Title: PP_3288, Universal stress protein family in Pseudomonas putida

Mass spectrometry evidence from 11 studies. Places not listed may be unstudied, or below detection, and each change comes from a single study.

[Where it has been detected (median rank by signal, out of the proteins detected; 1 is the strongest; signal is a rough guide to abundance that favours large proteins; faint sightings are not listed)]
* cultured cells: no. 640 of 2000 (10 studies, middle half 410 to 1000)

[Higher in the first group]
* gacA deletion vs parent strain [engineered Pseudomonas putida KT2440 strain 2162 cells]: 3x (n=4)
* p-coumarate added to D-alanine and L-malate vs D-alanine and L-malate alone [engineered Pseudomonas putida KT2440 strain grown in M9 minimal medium]: 1.7x (n=3)
* acetate vs glucose as carbon source [Pseudomonas putida KT2440 wild-type strain cultures]: 2.4x (n=3)
* glucose with acetate vs glucose alone [Pseudomonas putida KT2440 wild-type strain cultures]: 2.7x (n=3)
* evolved strain LSM1 vs parental strain JE3692, both in high sugar mixture medium [cells of engineered Pseudomonas putida KT2440 strains]: 3.9x (n=4)
* high sugar mixture vs glucose minimal medium, evolved strain LSM1 [cells of engineered Pseudomonas putida KT2440 strains]: 3x (n=4)
* 24 h vs 8 h in deepwell plates [Pseudomonas putida KT2440 engineered strain 2595]: 2.6x (n=3)
* 48 h vs 8 h in deepwell plates [Pseudomonas putida KT2440 engineered strain 2595]: 3.2x (n=3)
* 24 h vs 8 h in tubes [Pseudomonas putida KT2440 engineered strain 2595]: 4.6x (n=3)
* 48 h vs 8 h in tubes [Pseudomonas putida KT2440 engineered strain 2595]: 6.1x (n=3)

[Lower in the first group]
* isoprenol vs no isoprenol [Pseudomonas putida KT2440 strain HGL0496 cultured in M9 glucose medium]: 2.2x (n=3)
* isoprenol vs no isoprenol [Pseudomonas putida KT2440 strain HGL0500 cultured in M9 glucose medium]: 2.3x (n=3)
* isoprenol vs no isoprenol [Pseudomonas putida KT2440 strain HGL0638 cultured in M9 glucose medium]: 11x (n=3)
* isoprenol vs no isoprenol [Pseudomonas putida KT2440 strain HGL0640 cultured in M9 glucose medium]: 22x (n=3)
* 1 g/L isoprenol vs glucose [Pseudomonas putida KT2440 wild-type cells carrying plasmid pTE518]: 1.6x (n=2)
* 2 g/L isoprenol vs glucose [Pseudomonas putida KT2440 wild-type cells carrying plasmid pTE518]: 2x (n=2)
* CRISPRi PP_0368+PP_0528+PP_0812 vs control strain [Pseudomonas putida KT2440 CRISPRi strains engineered for isoprenol production]: 8.9x (n=3)
* CRISPRi PP_0812+PP_0815+PP_2136 vs control strain [Pseudomonas putida KT2440 CRISPRi strains engineered for isoprenol production]: 9.7x (n=3)
* 50 uM PQQ vs DMSO, start-phase culture [Pseudomonas putida KT2440 cells]: 2x (n=4)